Monoacylglycerol lipase ABHD6 (ABHD6) in Homo sapiens

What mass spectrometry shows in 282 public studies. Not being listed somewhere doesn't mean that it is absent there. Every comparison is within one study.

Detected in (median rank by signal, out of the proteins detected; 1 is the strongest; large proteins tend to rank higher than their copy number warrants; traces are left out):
jejunal enterocytes: rank 640 of 6200 (1 study)
Ewing sarcoma cells: rank 1100 of 7300 (1 study)
jejunal mucosa: rank 1100 of 6400 (1 study)
induced hepatocytes: rank 1200 of 5900 (1 study)
A673 cells: rank 1300 of 5900 (2 studies, 970 to 1700)
Ewing sarcoma xenograft tumors (Homo sapiens with Mus musculus): rank 1300 of 5600 (1 study)
BT12 cells: rank 1100 of 2400 (1 study)
liver spheroids: rank 1800 of 5900 (1 study)
telencephalic organoids: rank 1900 of 5900 (1 study)
iPSC-derived astrocytes: rank 2000 of 6000 (2 studies, 1200 to 2800)
hippocampal graft (Homo sapiens with Mus musculus): rank 2300 of 7600 (1 study)
kidney: rank 1700 of 4500 (3 studies, 1700 to 3200)
cortical organoids: rank 2100 of 6100 (1 study)
U-87 MG cells: rank 2600 of 7900 (2 studies, 830 to 4300)
neurons: rank 2200 of 5800 (1 study)
jejunal enteroids: rank 2400 of 6700 (1 study)
LM2 cells: rank 2500 of 7400 (1 study)
pheochromocytoma cells: rank 1800 of 3600 (1 study)
dentate gyrus: rank 2100 of 4900 (1 study)
D283 Med cells: rank 3000 of 9600 (1 study)
granulosa cells: rank 2100 of 4600 (3 studies, 1100 to 3000)
liver: rank 2200 of 5000 (12 studies, middle half 1900 to 2400)
double-positive cells: rank 2400 of 5800 (1 study)
hepatocytes: rank 2000 of 4100 (7 studies, 1500 to 2300)
diffuse intrinsic pontine glioma cells: rank 1800 of 3300 (1 study)
skin organoid epidermis: rank 2700 of 7100 (1 study)
kidney tubulointerstitium: rank 2700 of 6800 (1 study)
ileum: rank 2000 of 3500 (1 study)
SW480 cells: rank 2900 of 7500 (4 studies, 2000 to 3800)
enteroids: rank 2700 of 6300 (1 study)
PANC-1 cells: rank 3200 of 8500 (2 studies, 630 to 5800)
LS180 cells: rank 3600 of 11000 (1 study)
HCT-15 cells: rank 2600 of 5400 (1 study)
cerebral organoids: rank 3000 of 6800 (5 studies, 2200 to 4200)
white matter: rank 2600 of 5200 (2 studies, 2200 to 3000)
germinal vesicle oocytes: rank 2900 of 6000 (1 study)
craniopharyngioma: rank 2700 of 5300 (1 study)
Merkel cell carcinoma xenograft tumor (Homo sapiens with Mus musculus): rank 3800 of 11000 (1 study)
occipital cortex: rank 2300 of 3800 (1 study)
cerebellum: rank 2400 of 3900 (1 study)
iPSC-derived dopaminergic neurons: rank 3600 of 8800 (1 study)
substantia nigra: rank 2800 of 5200 (1 study)
monocyte-derived mature dendritic cells (Homo sapiens with Human alphaherpesvirus 1): rank 2400 of 3900 (1 study)
LS1034 cells: rank 3400 of 7900 (1 study)
dermal microvascular endothelial cells: rank 3200 of 6700 (2 studies, 2700 to 3600)
brain: rank 2700 of 4900 (4 studies, 2400 to 3000)
premotor cortex: rank 2400 of 3700 (1 study)
monocyte-derived macrophages: rank 3000 of 5800 (4 studies, 2200 to 3800)
LGG275 astrocytoma cells: rank 2800 of 5300 (1 study)
OMM2.3 cells: rank 2300 of 3300 (1 study)
induced neurons: rank 3300 of 6700 (4 studies, 1500 to 5200)
HEK293T cells (Homo sapiens with Severe acute respiratory syndrome coronavirus 2): rank 2900 of 5200 (1 study)
brain organoids (Homo sapiens with Oropouche virus): rank 2900 of 5200 (1 study)
NCI-H2030 cells: rank 2900 of 5000 (1 study)
trophoblast stem cells: rank 2700 of 4400 (1 study)
microglia: rank 3500 of 7200 (1 study)
mature monocyte-derived dendritic cells (Homo sapiens with human herpesvirus 1): rank 2500 of 3800 (1 study)
kidney cortex: rank 3200 of 6200 (1 study)
SK-MEL-28 cells: rank 4300 of 11000 (1 study)
astrocytes: rank 3100 of 5600 (1 study)
NCI-H660 cells: rank 4000 of 9500 (1 study)
LNCaP cells: rank 3600 of 7400 (2 studies, 3400 to 3800)
monocyte-derived mature dendritic cells: rank 2600 of 3900 (1 study)
prefrontal cortex: rank 3900 of 8500 (1 study)
THP-1 macrophages (Homo sapiens with Vaccinia virus): rank 3600 of 7200 (1 study)
AGS cells: rank 3100 of 5300 (3 studies, 2600 to 4800)
2-cell embryo: rank 3300 of 6100 (1 study)
iPSC-derived microglia: rank 3400 of 6500 (3 studies, 2100 to 4300)
MEL202 R625G-DEG cells: rank 3800 of 7900 (1 study)
OV231 cells: rank 3700 of 7200 (1 study)
THP-1 macrophages: rank 3400 of 6300 (2 studies, 3300 to 3600)
iPSC-derived neurons: rank 3500 of 6600 (3 studies, 2200 to 4200)
astrocytes (Homo sapiens with Human immunodeficiency virus 1 with Severe acute respiratory syndrome coronavirus 2): rank 3300 of 5600 (1 study)
intestinal epithelial cell monolayers: rank 3300 of 5500 (1 study)
iPSC-derived cortical neurons: rank 3300 of 5500 (2 studies, 3000 to 3500)
iPSC-derived midbrain dopaminergic neurons: rank 3700 of 6800 (2 studies, 3400 to 3900)
primary hepatocytes: rank 3300 of 5400 (2 studies, 3200 to 3300)
fibroblasts (Homo sapiens with Human betaherpesvirus 5): rank 3700 of 6900 (1 study)
nasal epithelium ALI culture: rank 2900 of 4300 (1 study)
astrocytes (Homo sapiens with Severe acute respiratory syndrome coronavirus 2): rank 3400 of 5600 (1 study)
anterior lens capsule: rank 3300 of 5500 (1 study)
K562 cells: rank 3700 of 6800 (2 studies, 2700 to 4700)
cerebral cortex: rank 3400 of 5600 (3 studies, 3000 to 3500)
BT-20 cells: rank 4100 of 8100 (1 study)
iPSC-derived astrocytes (Homo sapiens with JC polyomavirus): rank 4000 of 7600 (1 study)
hippocampus: rank 3200 of 4700 (2 studies, 2900 to 3400)
PC-3 cells: rank 4000 of 7500 (5 studies, 2000 to 4400)
temporal cortex: rank 3200 of 4800 (2 studies, 2900 to 3600)
pancreatic cancer cells: rank 3700 of 6300 (1 study)
1321N1 cells: rank 4800 of 11000 (1 study)
HMy2.C1R cells: rank 4100 of 7700 (1 study)
HFFF2 cells (Homo sapiens with Human betaherpesvirus 5): rank 3800 of 6800 (1 study)
valve interstitial cells: rank 4100 of 7600 (1 study)
induced pluripotent stem cells: rank 4100 of 7500 (2 studies, 3200 to 4900)
patient-derived tumoroids: rank 3800 of 6600 (1 study)
colorectal cancer organoids: rank 3800 of 6300 (2 studies, 3400 to 4200)
intestinal organoid monolayers (Homo sapiens with microbial community): rank 3800 of 6300 (1 study)
synovial membrane: rank 4000 of 7000 (1 study)
DLD-1 cells: rank 4500 of 8900 (3 studies, 3100 to 5800)
proximal tubular epithelial cells: rank 3800 of 6400 (1 study)
Caco-2 cells: rank 4100 of 7100 (2 studies, 3300 to 4900)
adrenal gland: rank 4000 of 6900 (2 studies, 3700 to 4400)
Flp-In T-REx 293 cells: rank 4400 of 8300 (1 study)
Hs 578T cells: rank 3700 of 5800 (1 study)
A375 cells: rank 4000 of 6900 (6 studies, 2800 to 5000)
HEK293T cells: rank 4400 of 8100 (6 studies, 2300 to 6300)
DKFZ-BT66 cells: rank 3700 of 5700 (1 study)
CA1 region of hippocampus: rank 3600 of 5300 (1 study)
organotypic epidermis: rank 4100 of 6700 (1 study)
IMR-90 cells: rank 4300 of 7500 (1 study)
Huh7 cells (Homo sapiens with MERS coronavirus): rank 4100 of 6900 (1 study)
neural progenitor cells: rank 4100 of 6700 (2 studies, 3100 to 5200)
cultured adipocytes: rank 3900 of 6000 (1 study)
iPSC-derived cardiomyocytes: rank 5300 of 11000 (1 study)
MDA-MB-231 cells: rank 4400 of 7300 (8 studies, middle half 2700 to 4600)
AsPC-1 cells: rank 4200 of 6700 (1 study)
LS174T cells: rank 4000 of 6000 (1 study)
OVCAR-8 cells: rank 4000 of 6000 (1 study)
iPSC-derived neural cells: rank 4700 of 8300 (1 study)
HepG2 cells: rank 4700 of 8200 (7 studies, 2700 to 5800)
SK-MEL-2 cells: rank 4200 of 6600 (1 study)
K029A cells: rank 4300 of 6600 (1 study)
placenta barrier model: rank 4500 of 7200 (1 study)
embryoid bodies: rank 4500 of 7200 (1 study)
HCT116 cells: rank 4700 of 7800 (7 studies, 3100 to 5700)
GP2d cells: rank 4200 of 6200 (1 study)
Ramos cells: rank 4400 of 6800 (1 study)
HEK293 cells: rank 5000 of 8900 (7 studies, 1900 to 5600)
MRC-5 cells: rank 4100 of 5900 (1 study)
liver sinusoidal endothelial cells: rank 4400 of 6800 (1 study)
colorectal tumor: rank 4800 of 8000 (2 studies, 3300 to 6300)
MRC-5 cells (Homo sapiens with Simian adenovirus Y25 with Severe acute respiratory syndrome coronavirus 2): rank 4100 of 5900 (1 study)
PSN1 cells: rank 5100 of 8900 (1 study)
medulloblastoma: rank 4900 of 8200 (1 study)
U2OS cells: rank 4900 of 8000 (3 studies, 3500 to 6200)
MCF10A cells: rank 4900 of 7800 (2 studies, 4300 to 5400)
hepatic stellate cells: rank 4400 of 6400 (1 study)
medulloblastoma tumor: rank 5000 of 8300 (1 study)
colon organoids: rank 4800 of 7500 (1 study)
RKO cells: rank 4700 of 7000 (1 study)
Calu-3 cells: rank 4800 of 7400 (1 study)
SW1463 cells: rank 5200 of 8600 (1 study)
T-REx-293 cells: rank 5300 of 8900 (1 study)
N/TERT-1 keratinocytes: rank 4700 of 6900 (1 study)
SW620 cells: rank 4800 of 7200 (1 study)
foreskin fibroblasts: rank 4800 of 7200 (1 study)
pancreatic islets: rank 4700 of 6900 (1 study)
fibroblasts: rank 4800 of 7200 (2 studies, 4500 to 5200)
glioblastoma: rank 5200 of 8300 (2 studies, 4000 to 6500)
SUM159PT cells: rank 4900 of 7200 (1 study)
melanoma: rank 4900 of 7300 (1 study)
Caco-2 cells (Homo sapiens with Severe acute respiratory syndrome coronavirus 2): rank 4900 of 7400 (1 study)
GAMG cells: rank 5000 of 7400 (1 study)
ARPE-19 cells: rank 5300 of 8300 (1 study)
JJN-3 cells: rank 5400 of 8400 (1 study)
cultured cancer cells: rank 5300 of 8300 (1 study)
Huh7 cells: rank 5000 of 7400 (7 studies, 2400 to 6600)
Calu-3 cells (Homo sapiens with Severe acute respiratory syndrome coronavirus 2): rank 5000 of 7400 (1 study)
A549 cells: rank 5300 of 8000 (5 studies, 4900 to 6000)
SNU-C5 cells (Homo sapiens with Escherichia coli): rank 5700 of 9100 (1 study)
trophectoderm-like cells: rank 5600 of 8600 (1 study)
SNU-C5 cells: rank 5300 of 8000 (1 study)
HT-29 cells: rank 5200 of 7500 (1 study)
NCI-H929 cells: rank 5500 of 8500 (1 study)
CD4+ T cells: rank 5300 of 7700 (1 study)
MDA-MB-468 cells: rank 6300 of 11000 (1 study)
lymphoma cell lines: rank 5800 of 9100 (1 study)
iPSC-derived macrophages: rank 5800 of 9100 (1 study)
endothelial colony forming cells: rank 5600 of 8300 (1 study)
HaCaT cells: rank 5800 of 9000 (2 studies, 5700 to 5900)
blood outgrowth endothelial cells: rank 5600 of 8300 (1 study)
HT-1080 cells: rank 5700 of 8500 (2 studies, 5500 to 6000)
MIA PaCa-2 cells: rank 6000 of 8600 (1 study)
SH-SY5Y cells: rank 6600 of 9500 (2 studies, 6500 to 6600)

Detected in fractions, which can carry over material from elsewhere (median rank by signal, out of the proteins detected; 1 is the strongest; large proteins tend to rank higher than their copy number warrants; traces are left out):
HEK293T cells, REEP5-positive ER membrane vesicles: rank 180 of 3700 (1 study)
Ewing sarcoma xenograft tumors, plasma membrane (Homo sapiens with Mus musculus): rank 200 of 1800 (1 study)
brain white matter, myelin: rank 330 of 4600 (1 study)
fetal cortex cerebroids, insoluble extracellular matrix fraction: rank 360 of 2500 (1 study)
retinal pigment epithelium, mitochondria-enriched fraction: rank 770 of 4100 (1 study)
HEK293T cells, microsomes: rank 1200 of 6400 (1 study)
P493-6 cells, membranes: rank 820 of 2700 (1 study)
angular gyrus, sarkosyl-insoluble fraction: rank 1900 of 7500 (1 study)

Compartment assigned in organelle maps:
endoplasmic reticulum (UniProt gives late endosome membrane and lysosome): liver, HEK293 cells, SGBS adipocytes, iNeurons
endoplasmic reticulum, including peroxisome (UniProt gives late endosome membrane and lysosome): HCC827 cells, NCI-H322 cells

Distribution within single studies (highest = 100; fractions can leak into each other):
skin cancer cell lines 100, bone cancer cell lines 87, biliary tract cancer cell lines 87, stomach cancer cell lines 81, down to kidney cancer cell lines 34
BT-549 cells 100, HCC1937 cells 95, HCC70 cells 83, HCC1954 cells 79, down to LCC2 cells 55
hepatocytes 100, Kupffer cells 24, hepatic stellate cells 4, liver sinusoidal endothelial cells 2
G-361 cells 100, SK-MEL-3 cells 73, A375 cells 46, RPMI-7951 cells 39, down to SH-4 cells 34
CCRF-SB cells 100, COG-LL-355h cells 86, COG-LL-356h cells 63, TALL-104 cells 61, down to ALL-SIL cells 17
fractions of HEK293T cells: REEP5-positive ER membrane vesicles 100, microsomes 10, whole 3
fractions of HEK293T cells: SEC61b-positive ER membrane vesicles 100, microsomes 21, whole 10
fractions of MDA-MB-231 cells: large extracellular vesicles 100, blebbisomes 62, motile vesicles 43, small extracellular vesicles 8

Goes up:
ITM2B knockdown vs control, in migrasomes purified from human 786-O renal carcinoma cells: 1.5× (n=3)
riboflavin-deficient vs 1 µM riboflavin medium, 144 h, in human A375 melanoma cells: 1.5× (n=5)
adrenocortical tumour vs normal adrenal tissue, in adrenal gland tissue from children: 1.8× (n=32)
EBV infection (2 days) vs uninfected, in primary B cells isolated from human peripheral blood and cultured: 2.2× (n=3)
EBV infection (4 days) vs uninfected, in primary B cells isolated from human peripheral blood and cultured: 1.6× (n=3)
cortical organoids (IDMA medium) vs undifferentiated iPSCs, in 10-week cortical organoids differentiated from human induced pluripotent stem cells vs human induced pluripotent stem cells (UCLiOO017-A-1 line): 59× (n=3)
cortical organoids (BrainPhys medium) vs undifferentiated iPSCs, in 10-week cortical organoids differentiated from human induced pluripotent stem cells vs human induced pluripotent stem cells (UCLiOO017-A-1 line): 110× (n=3)
Torin plus ATR inhibitor vs Torin alone, in cultured human cells (FamC set): 1.5× (n=4)
Torin plus ATR inhibitor vs Torin alone, in cultured human cells (FamB set): 1.5× (n=4)
STM METTL3 inhibitor vs DMSO, in cultured human cells: 1.5× (n=4)
14 days of differentiation (PBS) vs undifferentiated, in human neural stem cells differentiated in culture for 14 days vs human neural stem cells in culture: 2× (n=3)
embryoid body differentiation vs undifferentiated stem cells, in embryoid bodies differentiated from human H9 embryonic stem cells vs human H9 embryonic stem cells: 1.4× (n=3)
embryoid body differentiation vs undifferentiated stem cells, in embryoid bodies differentiated from human HS980 embryonic stem cells vs human HS980 embryonic stem cells: 2.8× (n=3)
late basophilic stage vs proerythroblast/early basophilic stage, in FACS-sorted erythroid cells from in vitro differentiation of human CD34+ hematopoietic stem and progenitor cells: 2.4× (n=4)
orthochromatic stage vs polychromatophilic stage, in FACS-sorted erythroid cells from in vitro differentiation of human CD34+ hematopoietic stem and progenitor cells: 3.3× (n=4)
doxycycline-induced EWSR1-FLI1 knockdown vs untreated, in human EW-1 Ewing sarcoma cells with doxycycline-inducible EWSR1-FLI1 shRNA: 1.6× (n=3)
doxycycline-induced EWSR1-FLI1 knockdown vs untreated, in human EW-7 Ewing sarcoma cells with doxycycline-inducible EWSR1-FLI1 shRNA: 1.6× (n=3)
5 µM FRB44 vs untreated, in patient-derived GNS166 glioma stem cells cultured as adherent neural stem cell cultures: 1.6× (n=4)
5 µM FRB56 vs untreated, in patient-derived GNS166 glioma stem cells cultured as adherent neural stem cell cultures: 1.8× (n=4)
NDUFA8 knockout vs wild type, in human HEK293T cells: 1.5× (n=3)
14 days on 3D PDMS scaffolds vs day 0, in CD34-positive hematopoietic stem cells from mobilized peripheral blood of healthy donors, expanded in vitro: 1.8× (n=4)
HCMV infection (72 h) vs mock, in ZAP knockout cells, in human HFF-1 foreskin fibroblasts: 2.6× (n=4)
PHD2 and GSTP1 double knockout vs control, in human HT29 colorectal cancer cells: 1.6× (n=3)
replicative senescent vs proliferative, in total lysate of human IMR90 lung fibroblasts: 1.7× (n=4)
Inflachromene (5 days) vs untreated, in proliferative early-passage human IMR90 lung fibroblasts: 1.6× (n=3)
replicative senescence vs proliferative cells, in human IMR90 lung fibroblasts: 1.6× (n=4)
replicative senescence vs proliferative, both treated with 8 uM Bortezomib for 4 h, in human IMR90 lung fibroblasts: 1.5× (n=4)
induced hepatocytes vs iPSCs, both control, in induced hepatocytes differentiated from human iPSCs in culture vs human induced pluripotent stem cells: 10× (n=5)
Ngn2-induced neurons (18 days) vs hiPSCs, in human hiPSC-derived Ngn2-induced neurons vs human hiPSCs: 19× (n=2)
day 2 vs day 0 of neuronal differentiation, in H9 human embryonic stem cells differentiating into induced neurons by NGN2 induction: 1.9× (n=2)
day 4 vs day 0 of neuronal differentiation, in H9 human embryonic stem cells differentiating into induced neurons by NGN2 induction: 1.7× (n=2)
day 6 vs day 0 of neuronal differentiation, in H9 human embryonic stem cells differentiating into induced neurons by NGN2 induction: 3.2× (n=2)
day 8 vs day 0 of neuronal differentiation, in H9 human embryonic stem cells differentiating into induced neurons by NGN2 induction: 6× (n=2); this study has 3 more such comparisons
9 days of differentiation vs undifferentiated iPSCs, in human iPSC-derived NGN2-induced glial-free excitatory neurons (igNeurons) differentiated from iPSCs: quantified only in Day 9 (n=3)
day 40 neurons vs undifferentiated iPSCs, in human iPSC-derived NGN2-induced glial-free excitatory neurons (igNeurons) differentiated from iPSCs: quantified only in Day 40 (n=3)
day 7 of neuronal induction vs undifferentiated iPSCs, in human iPSC-derived cells carrying doxycycline-inducible NGN2, cultured feeder-free: 11× (n=3)
day 14 of neuronal induction vs undifferentiated iPSCs, in human iPSC-derived cells carrying doxycycline-inducible NGN2, cultured feeder-free: 15× (n=3)
day 60 vs day 5 of maturation, wild type, in human iPSC-derived cardiomyocytes: 3.7× (n=3)
day 7 of neuronal differentiation vs undifferentiated iPSCs, in human KOLF2.1J iPSCs differentiated into neurons in culture: 12× (n=5)
day 10 of neuronal differentiation vs undifferentiated iPSCs, in human KOLF2.1J iPSCs differentiated into neurons in culture: 13× (n=5)
day 14 of neuronal differentiation vs undifferentiated iPSCs, in human KOLF2.1J iPSCs differentiated into neurons in culture: 10× (n=5)
day 21 of neuronal differentiation vs undifferentiated iPSCs, in human KOLF2.1J iPSCs differentiated into neurons in culture: 7.9× (n=5)
day 28 of neuronal differentiation vs undifferentiated iPSCs, in human KOLF2.1J iPSCs differentiated into neurons in culture: 4.7× (n=5)
day 5 vs day 0 of doxycycline-induced NGN3 differentiation, in human NGN3-inducible iPSC-derived neurons (NGN3m line) differentiated in culture: quantified only in Day 5 (n=3)
day 5 vs day 3 of doxycycline-induced NGN3 differentiation, in human NGN3-inducible iPSC-derived neurons (NGN3m line) differentiated in culture: 3.3× (n=3)
day 4 of differentiation vs day 0 iPSCs, in human Ff-I01 iPSCs differentiated into hepatocyte-like cells in 2D culture: 4.1× (n=2)
day 7 of differentiation vs day 0 iPSCs, in human Ff-I01 iPSCs differentiated into hepatocyte-like cells in 2D culture: 2.8× (n=3)
day 9 of differentiation vs day 0 iPSCs, in human Ff-I01 iPSCs differentiated into hepatocyte-like cells in 2D culture: 2.7× (n=3)
day 11 of differentiation vs day 0 iPSCs, in human Ff-I01 iPSCs differentiated into hepatocyte-like cells in 2D culture: 5.9× (n=3); this study has 3 more such comparisons
apical-out suspension culture vs Matrigel culture, both in differentiation medium for 6 days, in human jejunal enteroids derived from adult stem cells: 1.7× (n=4)
hepatocellular carcinoma vs intrahepatic cholangiocarcinoma on normal liver, in fresh-frozen tumour tissue from patients with liver or bile duct cancers: 3.3× (n=6)
day 15 of differentiation vs day 0, wild type, in human LUHMES cells differentiated towards neurons in culture: 6× (n=3)
5 uM brequinar (24 h) vs DMSO, in human PaTu-8902 pancreatic cancer cells: 1.4× (n=3)
500 nM brequinar (7 days) vs DMSO, in human PaTu-8902 pancreatic cancer cells: 1.4× (n=3)
PC3 prostate cancer cells vs benign RWPE-1 cells, both in MEM, in human PC3 prostate cancer cells vs human RWPE-1 benign prostate epithelial cells: 5.8× (n=3)
doxycycline-induced EWSR1-FLI1 knockdown vs untreated, in human POE Ewing sarcoma cells with doxycycline-inducible EWSR1-FLI1 shRNA: 2.2× (n=3)
day 3 vs day 0 of neuronal induction, 2D culture, in human ReNcell neural stem cells differentiated into neurons: 1.9× (n=2)
day 8 vs day 0 of neuronal induction, 2D culture, in human ReNcell neural stem cells differentiated into neurons: 2.5× (n=2)
day 18 vs day 0 of neuronal induction, 2D culture, in human ReNcell neural stem cells differentiated into neurons: 2.8× (n=2)
day 3 vs day 0 of neuronal induction, 3D culture, in human ReNcell neural stem cells differentiated into neurons: 2× (n=2); this study has 2 more such comparisons
rosiglitazone vs DMSO (4 days), in in vitro differentiated human SGBS adipocytes: 1.8× (n=4)
rosiglitazone vs DMSO (8 days), in in vitro differentiated human SGBS adipocytes: 1.8× (n=3)
differentiation for 10 days vs undifferentiated, wild type, in human SH-SY5Y neuroblastoma cells: 2.8× (n=3)
SW620 vs SW480 cells, in human SW620 colorectal adenocarcinoma cells vs human SW480 colorectal adenocarcinoma cells: 1.4× (n=3)
day 60 vs day 40, in intact dorsal forebrain-enriched telencephalic organoids grown from human H9 embryonic stem cells: 1.4× (n=3)
DON vs untreated, in human U1 promonocytic cells latently infected with HIV-1: 1.4× (n=3)
DON plus prostratin vs untreated, in human U1 promonocytic cells latently infected with HIV-1: 1.3× (n=3)
temozolomide for 6 days vs untreated, in human U251 glioblastoma cells under continuous temozolomide treatment: 1.9× (n=5)
temozolomide for 10 days vs untreated, in human U251 glioblastoma cells under continuous temozolomide treatment: 1.5× (n=5)
temozolomide for 13 days vs untreated, in human U251 glioblastoma cells under continuous temozolomide treatment: 1.7× (n=5)

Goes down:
CR-1-31-B (10 nM, 36 h) vs DMSO, in BRAF-inhibitor-resistant human A375R melanoma cells selected with PLX4032: 1.6× (n=4)
PR8 wild-type influenza A virus infection vs mock, in human A549 cells: quantified only in mock (n=6)
EBV infection (14 days) vs uninfected, in primary B cells isolated from human peripheral blood and cultured: 1.7× (n=3)
Torin vs DMSO, in cultured human cells (FamC set): 1.6× (n=4)
Torin vs DMSO, in cultured human cells (FamB set): 1.4× (n=4)
cerebral amyloid angiopathy vs non-demented controls (Braak 0-3), in frontal cortex tissue homogenates from human donors: 1.7× (n=5)
HNF4A DNA-binding domain deletion vs wild type, at day 9, in hepatic progenitor cells (day 9 of differentiation) derived from human embryonic stem cells: quantified only in Day 9 WT (n=4)
ulcer edge vs paired non-involved tissue, in ileal biopsies from patients with Crohn's disease: 2.3× (n=8)
day 15 vs day 9 of differentiation, in human iPSC-derived NGN2-induced glial-free excitatory neurons (igNeurons) differentiated from iPSCs: 1.6× (n=3)
iPSC 201B7 vs parental dermal fibroblasts, in human induced pluripotent stem cells 201B7 vs human dermal fibroblasts HDF1388 in culture: 1.9× (n=3)
chronic BRAF-inhibitor resistant vs parental, both DMSO-treated, in human K029A melanoma cells: 1.8× (n=3)
hepatocellular carcinoma tumor vs adjacent non-tumor tissue, in liver tissue from patients with hepatocellular carcinoma: 3.2× (n=124)
lymphocyte-rich hepatocellular carcinoma vs adjacent normal tissue, in formalin-fixed paraffin-embedded liver tissue from patients with hepatocellular carcinoma: 1.6× (n=13)
CL1-5 cell line vs CL1-0 cell line, in membrane proteins from human lung adenocarcinoma cell lines: 2× (n=3)
M1 polarization (LPS + IFN-gamma) vs M2 polarization (IL-4 + IL-13), in in vitro polarized macrophages derived from blood monocytes of healthy donors: 2.5× (n=3)
CAF-induced MDSC vs immature dendritic cells, in monocyte-derived myeloid cells from healthy human blood donors: 2.5× (n=3)
doxycycline-induced EWSR1-FLI1 knockdown vs untreated, in human RD-ES Ewing sarcoma cells with doxycycline-inducible EWSR1-FLI1 shRNA: 1.5× (n=3)
2% DMSO vs N2B27 medium without DMSO, in human naive pluripotent stem cells differentiated in 2D culture toward trophectoderm: 1.5×

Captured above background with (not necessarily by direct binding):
x-alk-IAA probe with UV vs without UV, in neutravidin pull-downs of clicked probe-labeled proteins from human epithelial cancer cells: quantified only in x-alk-IAA UV (n=4)
ER-tag anti-HA IP vs control-tag IP, in human HEK293T cells expressing EMC3-mScarlet epitope-tag constructs: quantified only in ER IP (n=3)
N3pSof probe (100 µM) vs DMSO, in probe-labelled protein enrichments from human HEK293T cells: 15× (n=4)
N3pSof probe (200 µM) vs DMSO, in probe-labelled protein enrichments from human HEK293T cells: 18× (n=4)
proN6pA probe (100 µM) vs DMSO, in probe-labelled protein enrichments from human HEK293T cells: 9.1× (n=4)
probe 5d (2 µM, 1 h) vs DMSO, in probe-labelled proteins enriched by NeutrAvidin pull-down from human Jurkat cells: 12× (n=3)
1 µM XO44 probe vs no probe (DMSO only), in XO44 probe pull-downs from human MV4-11 cells: quantified only in Probe only (n=2)
probe 1 vs Navtemadlin alone without probe, in streptavidin-enriched proteins from human SJSA-1 cells photo-crosslinked with clickable probes: quantified only in Probe 1 (n=4)

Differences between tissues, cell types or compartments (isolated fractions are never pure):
membrane/organelle fraction vs cytosol, resting cells, in Homo sapiens CD4+ T cells: 2.3× higher (n=3)
isolated cerebral vessels vs bulk cortical tissue, in cortical brain tissue of healthy adult humans: 2.3× higher (n=4)
microsomes vs cell lysate, in human HEK293T cells expressing cleavable epitope-tagged REEP5: 2.9× higher (n=3)
hepatic stellate cells vs hepatocytes, in Homo sapiens: 16× lower (n=3)
HepG2 cells vs PH5CH hepatocytes, in Homo sapiens: 9.7× higher (n=3)
CD44-negative GLAST-negative oligodendrocyte-like cells vs CD44-positive GLAST-positive astrocyte-like cells, in sorted cells of the IDH1-mutant astrocytoma-derived line LGG275 after growth factor withdrawal: 1.5× lower (n=3)
liver sinusoidal endothelial cells vs hepatocytes, in Homo sapiens: 35× lower (n=3)
MoVes vs small EVs, in extracellular vesicles from human MDA-MB-231 breast cancer cells: 5.5× higher (n=3)
hSYN1::dTomato+ neurons vs SOX2::EGFP+ progenitors at day 40, in Homo sapiens: 1.6× higher (n=3)
hSYN1::dTomato+ neurons vs SOX2::EGFP+ progenitors at day 60, in Homo sapiens: 4.1× higher (n=3)
hSYN1::dTomato+ neurons vs SOX2::EGFP+ progenitors at day 90, in Homo sapiens: 3.3× higher (n=3)
hSYN1::dTomato+ neurons vs SOX2::EGFP+ progenitors at day 120, in Homo sapiens: 2× higher (n=3)